== Myosin light polypeptide 6 (MYL6), Macaca mulatta ==

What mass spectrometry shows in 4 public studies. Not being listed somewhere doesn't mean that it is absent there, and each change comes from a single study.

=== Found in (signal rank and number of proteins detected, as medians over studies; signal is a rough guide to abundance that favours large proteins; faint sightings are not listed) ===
cecum; #21 of 6500 (1 study)
duodenum; #21 of 5900 (1 study)
spleen; #22 of 6400 (1 study)
carotid artery; #19 of 4500 (1 study)
fallopian tube; #24 of 6400 (1 study)
ileocecum; #22 of 5300 (1 study)
stomach; #29 of 6600 (1 study)
femoral artery; #22 of 3500 (1 study)
femoral vein; #25 of 3300 (1 study)
thymus; #86 of 6800 (1 study)
ovary; #71 of 4400 (1 study)
thyroid gland; #89 of 5000 (1 study)
adrenal gland; #110 of 7100 (1 study)
facial skin; #100 of 3400 (1 study)
skeletal muscle; #85 of 2000 (1 study)
pituitary gland; #180 of 7200 (1 study)
kidney; #200 of 5900 (1 study)
pancreas; #290 of 5300 (1 study)
heart; #260 of 3300 (1 study)
liver; #370 of 4900 (1 study)
hypothalamus; #490 of 6100 (1 study)
superior temporal gyrus; #490 of 6000 (1 study)
frontal pole; #500 of 6000 (1 study)
supramarginal gyrus; #510 of 6200 (1 study)
hippocampus; #530 of 5800 (1 study)
entorhinal cortex; #440 of 1300 (1 study)
dorsolateral prefrontal cortex; #600 of 1100 (1 study)
primary visual cortex; #640 of 1200 (1 study)
seminal plasma; #1000 of 1600 (1 study)

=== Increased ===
albumin-depleted amniotic fluid from pregnant rhesus macaques; gestation day 110 vs day 85: 1.9x (n=7)
ovary of female rhesus macaques; elderly (23-27 years) vs juvenile (3 years): 2.7x (n=4)

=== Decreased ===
albumin-depleted amniotic fluid from pregnant rhesus macaques; gestation day 135 vs day 110: 1.5x (n=7)